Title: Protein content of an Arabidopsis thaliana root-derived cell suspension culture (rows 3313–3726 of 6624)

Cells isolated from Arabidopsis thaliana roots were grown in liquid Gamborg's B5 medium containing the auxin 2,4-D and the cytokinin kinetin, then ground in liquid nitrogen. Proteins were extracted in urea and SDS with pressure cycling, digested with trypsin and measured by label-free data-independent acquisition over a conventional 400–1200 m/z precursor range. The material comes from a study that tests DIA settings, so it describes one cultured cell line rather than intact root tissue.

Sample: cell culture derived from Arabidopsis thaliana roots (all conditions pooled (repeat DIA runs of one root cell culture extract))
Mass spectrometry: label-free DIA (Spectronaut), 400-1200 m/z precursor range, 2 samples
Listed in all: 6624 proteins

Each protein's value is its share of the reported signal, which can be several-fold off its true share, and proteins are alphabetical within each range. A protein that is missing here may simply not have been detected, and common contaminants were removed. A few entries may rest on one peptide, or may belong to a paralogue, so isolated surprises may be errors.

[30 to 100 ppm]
4CLL5 – Peroxisomal OPC-8:0-CoA ligase 1 [Q84P21]
AAE15 – Long-chain-fatty-acid--[acyl-carrier-protein] ligase AEE15, chloroplastic [Q8W471]
ABCB27 – ABC transporter B family member 27 [Q0WML0]
ABCG11 – ABC transporter G family member 11 [Q8RXN0]
ABCI7 – Protein ABCI7, chloroplastic [Q9LQK7]
AGD7 – ADP-ribosylation factor GTPase-activating protein AGD7 [O80925]
AGD9 – Probable ADP-ribosylation factor GTPase-activating protein AGD9 [Q9FIQ0]
AHA11 – ATPase 11, plasma membrane-type [Q9LV11]
AHA4 – ATPase 4, plasma membrane-type [Q9SU58]
AHL17 – AT-hook motif nuclear-localized protein 17 [Q9LTA2]
AHL29 – AT-hook motif nuclear-localized protein 29 [Q9C9K7]
ALA3 – Phospholipid-transporting ATPase 3 [Q9XIE6]
ALDH22A1 – Aldehyde dehydrogenase 22A1 [Q0WSF1]
ALDH2C4 – Aldehyde dehydrogenase family 2 member C4 [Q56YU0]
ALDH3I1 – Aldehyde dehydrogenase family 3 member I1, chloroplastic [Q8W033]
ALIS1 – ALA-interacting subunit 1 [Q9LTW0]
AN – C-terminal binding protein AN [O23702]
APUM1 – Pumilio homolog 1 [Q9ZW07]
APUM24 – Pumilio homolog 24 [Q9LRZ3]
ARD2 – Acireductone dioxygenase 2 [Q8GXE2]
ARD4 – Acireductone dioxygenase 4 [Q8H185]
ARF3 – ADP-ribosylation factor 3 [P40940]
ARID5 – AT-rich interactive domain-containing protein 5 [Q0WNR6]
ARP7 – Actin-related protein 7 [Q8L4Y5]
ARP9 – Actin-related protein 9 [Q9LSW2]
ASK10 – Shaggy-related protein kinase kappa [Q39019]
ASN2 – Asparagine synthetase [glutamine-hydrolyzing] 2 [Q9LV77]
At1g03140 – Pre-mRNA-splicing factor 18 [AT1G03140]
At1g03280 – TFIIE-alpha 1 [AT1G03280]
At1g03900 – Uncharacterized protein At1g03900 [Q681Q7]
At1g05730 – FAM136A-like protein (DUF842) [AT1G05730]
At1g08220 – AT1G08220-like protein [AT1G08220]
At1g08940 – Phosphoglycerate mutase-like protein AT74H [O04035]
At1g09480 – NAD(P)-binding Rossmann-fold superfamily protein [AT1G09480]
At1g09740 – (thale cress) hypothetical protein [AT1G09740]
AT1G09850.1
At1g10510 – Emb2004 [AT1G10510]
At1g10580 – Pre-mRNA-processing factor 17 [AT1G10580]
AT1G11600.1
At1g16000 – GAG1At protein [AT1G16000]
At1g19530 – DNA polymerase epsilon catalytic subunit A [AT1G19530]
AT1G20220.1
At1g22970 – Cyclin-D1-binding protein [AT1G22970]
At1g23280 – Protein MAK16 homolog [AT1G23280]
At1g26550 – Peptidyl-prolyl cis-trans isomerase [AT1G26550]
At1g27900 – Probable pre-mRNA-splicing factor ATP-dependent RNA helicase DEAH4 [Q93Y16]
At1g28350 – Tyrosine--tRNA ligase 2, cytoplasmic [F4HWL4]
At1g29040 – 50S ribosomal protein L34 [AT1G29040]
At1g31160 – HINT 2 [AT1G31160]
At1g33040 – Nascent polypeptide-associated complex subunit alpha-like protein 5 [Q8LGC6]
AT1G34350.1
At1g36730 – Probable eukaryotic translation initiation factor 5-1 [Q9C8F1]
At1g41830 – AT1G41830 protein [AT1G41830]
AT1G42470.1
At1g48210 – Protein kinase superfamily protein [AT1G48210]
At1g48460 – Uncharacterized protein [AT1G48460]
AT1G49670.1
At1g51060/At4g27230/RAT5 – Probable histone H2A.1 [Q9C681]
AT1G54090.1
At1g64330 – At1g64330 [AT1G64330]
At1g73620 – Pathogenesis-related thaumatin superfamily protein [AT1G73620]
At1g73940 – (thale cress) hypothetical protein [AT1G73940]
At1g74010 – strictosidine synthase [AT1G74010]
At1g75220 – Sugar transporter ERD6-like 6 [Q9FRL3]
At1g77540 – Acetyltransferase At1g77540 [Q9CAQ2]
At1g77840 – Probable eukaryotic translation initiation factor 5-2 [Q9S825]
At1g80480 – CobW C-terminal domain-containing protein [AT1G80480]
At2g03640 – At2g03640 [AT2G03640]
At2g16860 – Pre-mRNA-splicing factor SYF2 [AT2G16860]
At2g17340 – Damage-control phosphatase At2g17340 [Q949P3]
At2g18050 – (thale cress) hypothetical protein [AT2G18050]
At2g18900 – Uncharacterized protein At2g18900 [AT2G18900]
At2g19790 – AP-4 complex subunit sigma [O82201]
At2g19970 – At2g19970 [AT2G19970]
At2g20550 – AT2G20550 protein [AT2G20550]
At2g20930 – AT2G20930 protein [AT2G20930]
At2g23820 – 5'-deoxynucleotidase [AT2G23820]
At2g25355 – Ribosomal RNA-processing protein 40 [AT2G25355]
At2g26210 – Uncharacterized protein At2g26210 [AT2G26210]
At2g27680 – At2g27680/F15K20.22 [AT2G27680]
At2g30670 – Tropinone reductase homolog At2g30670 [O49332]
At2g31060 – Putative GTP-binding protein [AT2G31060]
At2g32030 – Acyl-CoA N-acyltransferases (NAT) superfamily protein [AT2G32030]
At2g32600 – At2g32600/T26B15.16 [AT2G32600]
At2g34560 – (thale cress) hypothetical protein [AT2G34560]
At2g36290 – Alpha/beta-Hydrolases superfamily protein [AT2G36290]
At2g36300 – Protein YIP [AT2G36300]
At2g37050 – Putative receptor-like protein kinase [AT2G37050]
At2g37400 – Uncharacterized protein [AT2G37400]
At2g39960 – Signal peptidase complex subunit 2 [P58684]
At2g46140 – Desiccation-related protein At2g46140 [O82355]
At3g01790 – At1g01640 [AT3G01790]
At3g02740 – Peptidase A1 domain-containing protein [AT3G02740]
At3g02900 – Low-density receptor-like protein [AT3G02900]
At3g03320 – ASCH domain-containing protein [AT3G03320]
At3g04830 – ER membrane protein complex subunit 2 [AT3G04830]
AT3G05000.1
At3g05130 – Uncharacterized protein [AT3G05130]
AT3G06670.1
AT3G08600.1
At3g08947 – ARM repeat superfamily protein [AT3G08947]
At3g13060 – YTH domain-containing family protein [AT3G13060]
At3g15410 – Leucine-rich repeat (LRR) family protein [AT3G15410]
At3g19340 – Aminopeptidase (DUF3754) [AT3G19340]
At3g20240 – Probable mitochondrial adenine nucleotide transporter BTL1 [Q9LJX5]
At3g20920 – Translocation protein SEC62 [AT3G20920]
At3g22120 – Hydrophobic seed protein domain-containing protein [AT3G22120]
At3g22290 – Endoplasmic reticulum vesicle transporter protein [AT3G22290]
AT3G22950.1
At3g27930 – Beta-galactosidase [AT3G27930]
At3g28580 – AAA-ATPase At3g28580 [Q9LJJ7]
At3g29970 – B12D protein [AT3G29970]
At3g47630 – Phosphatidate cytidylyltransferase, mitochondrial [AT3G47630]
At3g49320 – Metal-dependent protein hydrolase [AT3G49320]
At3g51890 – Clathrin light chain 3 [F4J5M9]
At3g52570 – AT3g52570/F22O6_50 [AT3G52570]
AT3G52660.1
At3g52920 – Uncharacterized protein At3g52920 [AT3G52920]
At3g56130 – Lipoyl-binding domain-containing protein [AT3G56130]
AT3G57220.1
AT3G58110.1
At3g59500 – Integral membrane HRF1 family protein [AT3G59500]
At3g61520 – Pentatricopeptide repeat-containing protein At3g61520, mitochondrial [Q9M316]
At3g61690 – Uncharacterized protein [AT3G61690]
At3g62010 – Metal ion-binding protein [AT3G62010]
At4g00231 – MEE50 [AT4G00231]
AT4G10030.1
At4g11060 – Single-stranded DNA-binding protein, mitochondrial [Q84J78]
At4g11790 – Uncharacterized protein AT4g11790 [AT4G11790]
At4g11860 – Uncharacterized protein AT4g11860 [AT4G11860]
AT4G12290.1
At4g12590 – ER membrane protein complex subunit 3 [AT4G12590]
At4g13550 – Uncharacterized protein At4g13550 [AT4G13550]
At4g17270 – Putative MO25-like protein At4g17270 [Q9M0M4]
At4g18905 – Transducin/WD40 repeat-like superfamily protein [AT4G18905]
At4g20930 – Probable 3-hydroxyisobutyrate dehydrogenase, mitochondrial [Q9SUC0]
AT4G22010.1
At4g22285 – Ubiquitin C-terminal hydrolases superfamily protein [AT4G22285]
At4g22530 – S-adenosyl-L-methionine-dependent methyltransferases superfamily protein [AT4G22530]
At4g25730 – Putative rRNA methyltransferase [AT4G25730]
At4g30310 – FGGY carbohydrate kinase domain-containing protein [AT4G30310]
At4g31790 – Probable diphthine methyl ester synthase [O81769]
At4g34215 – Probable carbohydrate esterase At4g34215 [Q8L9J9]
At4g37550 – Acetamidase/Formamidase family protein [AT4G37550]
At5g01010 – Uncharacterized protein At5g01010 [AT5G01010]
At5g02130 – Tetratricopeptide repeat (TPR)-like superfamily protein [AT5G02130]
At5g04830 – (thale cress) hypothetical protein [AT5G04830]
At5g06110 – Cell division related protein-like [AT5G06110]
At5g06120 – ARM repeat superfamily protein [AT5G06120]
AT5G06260.1
At5g07030 – Peptidase A1 domain-containing protein [AT5G07030]
At5g08160 – non-specific serine/threonine protein kinase [AT5G08160]
At5g09300 – 2-oxoisovalerate dehydrogenase subunit alpha 2, mitochondrial [Q84JL2]
At5g09770 – At5g09770 [AT5G09770]
At5g10780 – ER membrane protein complex subunit 4 [AT5G10780]
At5g11240 – Uncharacterized protein At5g11240 [AT5G11240]
At5g12190 – Splicing factor 3B subunit 6-like protein [Q9FMP4]
At5g14430 – Probable methyltransferase PMT9 [Q8VZV7]
At5g15910 – NAD(P)-binding Rossmann-fold superfamily protein [AT5G15910]
AT5G16280.1
At5g16730 – WEB family protein At5g16730, chloroplastic [Q9LFE4]
At5g17510 – Glutamine-rich protein [AT5G17510]
At5g18550 – Zinc finger CCCH domain-containing protein 58 [Q6NPN3]
At5g18980 – ARM repeat superfamily protein [AT5G18980]
At5g19140 – (thale cress) hypothetical protein [AT5G19140]
At5g19485 – Translation initiation factor eIF2B subunit gamma [AT5G19485]
At5g19860 – Uncharacterized protein [AT5G19860]
At5g20660 – Zn-dependent exopeptidases superfamily protein [AT5G20660]
At5g22480 – Zinc finger ZPR1-type domain-containing protein [AT5G22480]
AT5G23760.1
At5g24840 – tRNA (guanine-N(7)-)-methyltransferase [Q8GXB7]
At5g25070 – Neurofilament light protein [AT5G25070]
At5g27450 – Mevalonate kinase [P46086]
At5g27760 – (thale cress) hypothetical protein [AT5G27760]
At5g35735 – Cytochrome b561 and DOMON domain-containing protein At5g35735 [Q9FKH6]
At5g37475 – Eukaryotic translation initiation factor 3 subunit J [AT5G37475]
At5g40190 – RNA ligase/cyclic nucleotide phosphodiesterase family protein [AT5G40190]
AT5G41880.1
At5g42060 – Mediator-associated protein 3 [Q9FHX8]
At5g44390 – Berberine bridge enzyme-like 25 [Q9FKU9]
At5g45210 – Disease resistance protein (TIR-NBS-LRR class) family [AT5G45210]
At5g47790 – Protein phosphatase 1 regulatory inhibitor subunit PPP1R8 homolog [Q9FIK2]
At5g47940 – 40S ribosomal protein S27 [AT5G47940]
At5g49110 – Fanconi anemia group I-like protein [AT5G49110]
AT5G50310.1
AT5G51410.1
At5g53330 – (thale cress) hypothetical protein [AT5G53330]
AT5G54100.1
At5g55670 – (thale cress) hypothetical protein [AT5G55670]
At5g56730 – Zinc protease PQQL-like [Q9FJT9]
At5g60460 – Protein transport protein Sec61 subunit beta [AT5G60460]
At5g63000 – Complex I assembly factor TIMMDC1, mitochondrial [AT5G63000]
AT5G63060.1
AVPL1 – Pyrophosphate-energized membrane proton pump 2 [Q56ZN6]
BAG4 – BAG family molecular chaperone regulator 4 [Q8RX71]
BAM2 – Beta-amylase 2, chloroplastic [O65258]
BCHC2 – BEACH domain-containing protein C2 [F4IG73]
BON1 – Protein BONZAI 1 [Q941L3]
BON2 – Protein BONZAI 2 [Q5S1W2]
BOP1 – Ribosome biogenesis protein BOP1 homolog [F4IH25]
BRL2 – Serine/threonine-protein kinase BRI1-like 2 [Q9ZPS9]
BSL1 – Serine/threonine-protein phosphatase BSL1 [Q8L7U5]
CALS10 – Callose synthase 10 [Q9SJM0]
CALS12 – Callose synthase 12 [Q9ZT82]
CAR11 – Protein C2-DOMAIN ABA-RELATED 11 [Q9FIK8]
CBL3 – Calcineurin B-like protein 3 [Q8LEM7]
CCR4-6 – Carbon catabolite repressor protein 4 homolog 6 [Q8VYU4]
CDKC-2 – Cyclin-dependent kinase C-2 [Q8W4P1]
CGR2 – Probable pectin methylesterase CGR2 [Q9M2Y6]
CID4 – Polyadenylate-binding protein-interacting protein 4 [Q94AM9]
CKA4 – Casein kinase II subunit alpha-4, chloroplastic [O64816]
CKL5 – Casein kinase 1-like protein 5 [Q9ZUP4]
CLAMT – Carlactonoate CLA methyltransferase [O23234]
CLSC5 – Probable methyltransferase At1g29790 [Q8RWB7]
CML20 – Probable calcium-binding protein CML20 [O82659]
CML27 – Probable calcium-binding protein CML27 [Q9LE22]
COG3 – Conserved oligomeric Golgi complex subunit 3 [F4HQ84]
COG6 – Conserved oligomeric Golgi complex subunit 6 [Q6NMI3]
COI1 – Coronatine-insensitive protein 1 [O04197]
COPT5 – Copper transporter 5 [Q93VM8]
COX5B-2 – Cytochrome c oxidase subunit 5b-2, mitochondrial [Q9SSB8]
CPK11 – Calcium-dependent protein kinase 11 [Q39016]
CPK2 – Calcium-dependent protein kinase 2 [Q38870]
CPK21 – Calcium-dependent protein kinase 21 [Q9ZSA2]
CPK5 – Calcium-dependent protein kinase 5 [Q38871]
CRWN2 – Protein CROWDED NUCLEI 2 [Q9SAF6]
CSD3 – Superoxide dismutase [Cu-Zn] 3 [Q9FK60]
CUL3A – Cullin-3A [Q9ZVH4]
CURT1D – Protein CURVATURE THYLAKOID 1D, chloroplastic [Q8LDD3]
CYP21-4 – Peptidyl-prolyl cis-trans isomerase CYP21-4 [Q9C835]
CYP63 – Peptidyl-prolyl cis-trans isomerase CYP63 [Q9LY75]
CYP71B6 – Cytochrome P450 71B6 [O65787]
D14 – Strigolactone esterase D14 [Q9SQR3]
DEGP7 – Protease Do-like 7 [Q8RY22]
DEK1 – DEK domain-containing chromatin-associated protein 1 [Q9SMM8]
DHFS – Dihydrofolate synthetase [F4JYE9]
DLD – D-lactate dehydrogenase [cytochrome], mitochondrial [Q94AX4]
DSP4 – Phosphoglucan phosphatase DSP4, chloroplastic [Q9FEB5]
DXR – 1-deoxy-D-xylulose 5-phosphate reductoisomerase, chloroplastic [Q9XFS9]
ECH2 – Enoyl-CoA hydratase 2, peroxisomal [Q8VYI3]
ECI2 – Enoyl-CoA delta isomerase 2, peroxisomal [O23299]
EIF(ISO)4G2 – Eukaryotic translation initiation factor isoform 4G-2 [O82233]
EIF2A – Eukaryotic translation initiation factor 2 subunit alpha [Q9FE78]
EIF4B3 – Eukaryotic translation initiation factor 4B3 [Q9SZP8]
ELF5A-1 – Eukaryotic translation initiation factor 5A-1 [Q9XI91]
ERABP1 – Auxin-binding protein 1 [P33487]
ERD2B – ER lumen protein-retaining receptor B [Q8VWI1]
ERDJ3B – DnaJ protein ERDJ3B [Q9LZK5]
EXA1 – Protein ESSENTIAL FOR POTEXVIRUS ACCUMULATION 1 [Q9FMM3]
EXL1 – GDSL esterase/lipase EXL1 [Q94CH8]
EXO84B – Exocyst complex component EXO84B [Q9LTB0]
FER2 – Ferritin-2, chloroplastic [Q9SRL5]
FHIT – Bifunctional bis(5'-adenosyl)-triphosphatase/adenylylsulfatase FHIT [F4KEV7]
FPG1 – Formamidopyrimidine-DNA glycosylase [O80358]
FTSZ2-1 – Cell division protein FtsZ homolog 2-1, chloroplastic [O82533]
GATB – Glutamyl-tRNA(Gln) amidotransferase subunit B, chloroplastic/mitochondrial [Q9FV81]
GB1 – Guanine nucleotide-binding protein subunit beta [P49177]
GET3A – ATPase GET3A [Q949M9]
GET3C – ATPase GET3C [Q5XF80]
GID8 – Protein GID8 homolog [Q84WK5]
GIF2 – GRF1-interacting factor 2 [Q9MAL9]
GPX3 – Probable glutathione peroxidase 3, mitochondrial [O22850]
GRDP1 – Glycine-rich domain-containing protein 1 [Q9ZQ47]
GRV2 – DnaJ homolog subfamily C GRV2 [F4IVL6]
HDA19 – Histone deacetylase 19 [O22446]
HDT4 – Histone deacetylase HDT4 [Q9M4T3]
HEXO3 – Beta-hexosaminidase 3 [Q8L7S6]
HGO – Homogentisate 1,2-dioxygenase [Q9ZRA2]
HIRD11 – Dehydrin HIRD11 [Q9SLJ2]
HISN1A – ATP phosphoribosyltransferase 1, chloroplastic [Q9S762]
HISN3 – 1-(5-phosphoribosyl)-5-[(5-phosphoribosylamino)methylideneamino] imidazole-4-carboxamide isomerase HISN3, chloroplastic [O82782]
HMGA – HMG-Y-related protein A [Q43386]
HMGB2 – High mobility group B protein 2 [O49596]
HSP23.5 – 23.5 kDa heat shock protein, mitochondrial [Q9FGM9]
HSP70-8 – Heat shock 70 kDa protein 8 [Q9SKY8]
HTH – Protein HOTHEAD [Q9S746]
HXK3 – Hexokinase-3 [Q9LPS1]
INVB – Probable alkaline/neutral invertase B [Q9SW48]
IPK – Isopentenyl phosphate kinase [Q8H1F7]
IPUT1 – Inositol phosphorylceramide glucuronosyltransferase 1 [Q8GWB7]
IREH1 – Probable serine/threonine protein kinase IREH1 [F4J6F6]
ISS1 – Aromatic aminotransferase ISS1 [Q9C969]
JMJ21 – Lysine-specific demethylase JMJ21 [Q9M9E8]
KDSA1 – 2-dehydro-3-deoxyphosphooctonate aldolase 1 [Q9AV97]
LIP5 – Protein HOMOLOG OF MAMMALIAN LYST-INTERACTING PROTEIN 5 [Q9SZ15]
LOG8 – Cytokinin riboside 5'-monophosphate phosphoribohydrolase LOG8 [Q84MC2]
MED26C – Probable mediator of RNA polymerase II transcription subunit 26c [F4KFC7]
MIK2 – MDIS1-interacting receptor like kinase 2 [Q8VZG8]
MIP2 – MAG2-interacting protein 2 [Q9FIN7]
MitHPPK/DHPS – Folate synthesis bifunctional protein, mitochondrial [Q9SZV3]
MOCS3 – Adenylyltransferase and sulfurtransferase MOCS3 [Q9ZNW0]
MRSA2 – Peptide methionine sulfoxide reductase A2 [Q9LY15]
MSI3 – WD-40 repeat-containing protein MSI3 [O22469]
MTN1 – 5'-methylthioadenosine nucleosidase [Q9T0I8]
MTV1 – Protein MODIFIED TRANSPORT TO THE VACUOLE 1 [Q9C5H4]
NAC052 – NAC domain containing protein 52 [Q9SQY0]
NDB4 – External alternative NAD(P)H-ubiquinone oxidoreductase B4, mitochondrial [Q9SKT7]
NERD – Zinc finger CCCH domain-containing protein 19 [Q9SIV5]
NOF1 – Protein NUCLEOLAR FACTOR 1 [Q8H1E7]
NTMC2T6.1 – C2 domain-containing protein At1g53590 [Q93XX4]
NUDT25 – Nudix hydrolase 25 [Q9C6Z2]
NUP107 – Nuclear pore complex protein NUP107 [Q8L748]
ORP3A – Oxysterol-binding protein-related protein 3A [Q9LZM1]
OVA3 – Glutamate--tRNA ligase, chloroplastic/mitochondrial [Q9FEA2]
OVA4 – Tryptophan--tRNA ligase, chloroplastic/mitochondrial [Q8RXE9]
OXA1L – Mitochondrial inner membrane protein OXA1-like [Q9SKD3]
P4H10 – Probable prolyl 4-hydroxylase 10 [F4JZ24]
P4H5 – Prolyl 4-hydroxylase 5 [Q24JN5]
P4H9 – Probable prolyl 4-hydroxylase 9 [Q8VZJ7]
PAF2 – Proteasome subunit alpha type-1-B [O23712]
PAHX – Phytanoyl-CoA dioxygenase [Q9ZVF6]
PAP2 – Probable plastid-lipid-associated protein 2, chloroplastic [O49629]
PAS1 – Peptidyl-prolyl cis-trans isomerase PASTICCINO1 [Q7DMA9]
PATROL1 – Protein unc-13 homolog [Q8RX56]
PBE2 – Proteasome subunit beta type-5-B [Q9LIP2]
PDF1A – Peptide deformylase 1A, chloroplastic/mitochondrial [Q9FV53]
PDIL1-5 – Protein disulfide isomerase-like 1-5 [A3KPF5]
PDIL5-1 – Protein disulfide-isomerase 5-1 [Q8GYD1]
PDIL5-4 – Protein disulfide-isomerase 5-4 [Q9T042]
PDLP3 – Plasmodesmata-located protein 3 [O22784]
PDP2 – PWWP domain-containing protein 2 [Q9SF36]
PDR2 – Probable manganese-transporting ATPase PDR2 [Q9LT02]
PDS5E – Sister chromatid cohesion protein PDS5 homolog E [Q9S9P0]
PEP – RNA-binding KH domain-containing protein PEPPER [Q9SZH4]
PERK1 – Proline-rich receptor-like protein kinase PERK1 [Q9LV48]
PEX22 – Peroxisome biogenesis protein 22 [Q9LSX7]
PFD3 – Prefoldin subunit 3 [P57741]
PFD5 – Prefoldin subunit 5 [P57742]
PFK7 – ATP-dependent 6-phosphofructokinase 7 [Q9C5J7]
PI4KB1 – Phosphatidylinositol 4-kinase beta 1 [Q9FMJ0]
PIP2-2 – Aquaporin PIP2-2 [P43287]
PLT2/PLT1 – AP2-like ethylene-responsive transcription factor PLT2 [Q5YGP7]
PMAT2 – Phenolic glucoside malonyltransferase 2 [Q9LRQ8]
PME31 – Pectinesterase 31 [Q9LVQ0]
PNP2 – Polyribonucleotide nucleotidyltransferase 2, mitochondrial [Q9S7G6]
POLA – DNA polymerase alpha catalytic subunit [Q9FHA3]
PP2A1 – Serine/threonine-protein phosphatase PP2A-1 catalytic subunit [Q07099]
PPD7 – PsbP domain-containing protein 7, chloroplastic [F4J7A7]
PRA1A3 – PRA1 family protein A3 [Q8W115]
PRMT12 – Probable protein arginine N-methyltransferase 1.2 [O82210]
PRMT3 – Probable protein arginine N-methyltransferase 3 [Q0WVD6]
PRP38 – Pre-mRNA-splicing factor 38 [Q8LB54]
PRS1 – Ribose-phosphate pyrophosphokinase 1, chloroplastic [Q42581]
PTI11 – PTI1-like tyrosine-protein kinase 1 [Q8H1G6]
PUX7 – Plant UBX domain-containing protein 7 [Q94JZ8]
QQT2 – GPN-loop GTPase QQT2 [Q8W586]
QUA2 – Probable pectin methyltransferase QUA2 [Q9C9Q8]
RABE1A – Ras-related protein RABE1a [O24466]
RABE1D – Ras-related protein RABE1d [Q9LZD4]
RABF2B – Ras-related protein RABF2b [Q9SN68]
RAPTOR1 – Regulatory-associated protein of TOR 1 [Q93YQ1]
RBX1A – RING-box protein 1a [Q940X7]
RH28 – DEAD-box ATP-dependent RNA helicase 28 [Q9ZRZ8]
RH8 – DEAD-box ATP-dependent RNA helicase 8 [Q8RXK6]
RLP51 – Receptor-like protein 51 [Q9SN38]
RNC1 – Ribonuclease III domain-containing protein RNC1, chloroplastic [Q9SZV0]
RNL – tRNA ligase 1 [Q0WL81]
RNR1 – Ribonucleoside-diphosphate reductase large subunit [Q9SJ20]
RNR2A – Ribonucleoside-diphosphate reductase small chain A [P50651]
RNS2 – Ribonuclease 2 [P42814]
RPA3A – Replication protein A 14 kDa subunit A [Q9LXK1]
RPL21M – Large ribosomal subunit protein bL21m [Q8L9A0]
RPL35A – Large ribosomal subunit protein uL29z [Q9SF53]
RPL35AB – Large ribosomal subunit protein eL33z [Q9FZH0]
RPL5 – Large ribosomal subunit protein uL5m [P42793]
RPP1C – Large ribosomal subunit protein P1y [Q8LEQ0]
RPS19 – Small ribosomal subunit protein uS19m [P39697]
RTNLB4 – Reticulon-like protein B4 [Q9FFS0]
RUS1 – Protein root UVB sensitive 1, chloroplastic [Q7X6P3]
RZ1B – Glycine-rich RNA-binding protein RZ1B [O22703]
SAT3 – Serine acetyltransferase 3, mitochondrial [Q39218]
SBT1.4 – Subtilisin-like protease SBT1.4 [Q9LVJ1]
SBT2.6 – Subtilisin-like protease SBT2.6 [Q9SZV5]
SCAB2 – Stomatal closure-related actin-binding protein 2 [F4IIZ9]
SCD1 – DENN domain and WD repeat-containing protein SCD1 [Q8RXA7]
SCPL14 – Serine carboxypeptidase-like 14 [Q9C7D3]
SCPL20 – Serine carboxypeptidase-like 20 [Q8L7B2]
SDR4 – Short-chain dehydrogenase reductase 4 [F4J2Z7]
SDRA – Short-chain dehydrogenase/reductase SDRA [Q9S9W2]
SEC24B – Protein transport protein SEC24 B [Q9M291]
SEH1 – Protein SEH1 [Q93VR9]
SH3P3 – SH3 domain-containing protein 3 [Q8L7W0]
SKS1 – Monocopper oxidase-like protein SKS1 [Q8VXX5]
SMD1A – Small nuclear ribonucleoprotein SmD1a [Q9SSF1]
SMU1 – Suppressor of mec-8 and unc-52 protein homolog 1 [Q8W117]
SPS1 – Sucrose-phosphate synthase 1 [Q94BT0]
SR – Serine racemase [Q2PGG3]
SRS2 – Protein SHI RELATED SEQUENCE 2 [O65517]
SS3 – Starch synthase 3, chloroplastic/amyloplastic [F4IAG2]
SS4 – Probable starch synthase 4, chloroplastic/amyloplastic [Q0WVX5]
TIM17-2 – Mitochondrial import inner membrane translocase subunit TIM17-2 [Q9SP35]
TOC132 – Translocase of chloroplast 132, chloroplastic [Q9SLF3]
TOL2 – TOM1-like protein 2 [Q9LNC6]
TOL9 – TOM1-like protein 9 [Q8L860]
TOM2AH1 – Tetraspanin-20 [Q9SVU4]
TRN2 – Protein TORNADO 2 [Q9FIQ5]
TRX4 – Thioredoxin H4 [Q39239]
TTM3 – Triphosphate tunnel metalloenzyme 3 [Q9SIY3]
UBA2A – UBP1-associated protein 2A [Q9LES2]
UBC27 – Ubiquitin-conjugating enzyme E2 27 [Q9FI61]
UBC5 – Ubiquitin-conjugating enzyme E2 5 [P42749]
UBP24 – Ubiquitin carboxyl-terminal hydrolase 24 [Q9FPS3]
UGE4 – UDP-glucose 4-epimerase 4 [Q9C7W7]
UGT71C5 – UDP-glycosyltransferase 71C5 [Q9FE68]
URH2 – Probable uridine nucleosidase 2 [Q8LAC4]
USP – UDP-sugar pyrophosphorylase [Q9C5I1]
VIPP1 – Membrane-associated protein VIPP1, chloroplastic [O80796]
VPS18 – Vacuolar sorting protein 18 [F4IDS7]
VPS32.2 – Vacuolar protein sorting-associated protein 32 homolog 2 [Q9SZE4]
VTE1 – Tocopherol cyclase, chloroplastic [Q94FY7]
WDR5A – COMPASS-like H3K4 histone methylase component WDR5A [Q9M2Z2]
XI-K – Myosin-17 [F4K5J1]
XPD – General transcription and DNA repair factor IIH helicase subunit XPD [Q8W4M7]
ZEU1 – Thymidylate kinase [Q0WW55]